## ELAVL2 (ELAV-like protein), Sus scrofa

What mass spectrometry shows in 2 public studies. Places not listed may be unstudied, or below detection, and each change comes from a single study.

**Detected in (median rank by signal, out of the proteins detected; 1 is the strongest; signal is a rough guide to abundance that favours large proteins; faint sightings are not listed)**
  oocytes [rank 1000 of 1700 (1 study)]
  caudate nucleus [rank 2500 of 5100 (1 study)]
  cerebral cortex [rank 2900 of 4600 (1 study)]